## YPT35 Endosomal/vacuolar adapter protein YPT35, Saccharomyces cerevisiae

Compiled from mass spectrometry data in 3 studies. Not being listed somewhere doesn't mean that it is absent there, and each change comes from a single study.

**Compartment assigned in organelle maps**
- endosome  yeast cells

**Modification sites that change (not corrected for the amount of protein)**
- S65 phosphorylation (P38815): PKA inhibitor vs untreated, in exponential growth [Saccharomyces cerevisiae cells grown in SD medium]: 2.8-fold lower (n=3)
- S66 phosphorylation (P38815): rapamycin for 1 h vs untreated, in npr1 deletion cells [Saccharomyces cerevisiae cells grown in synthetic dextrose complete medium]: 1.6-fold higher (n=3)
- S66 phosphorylation (P38815): PKA inhibitor vs untreated, in exponential growth [Saccharomyces cerevisiae cells grown in SD medium]: 2.8-fold lower (n=3)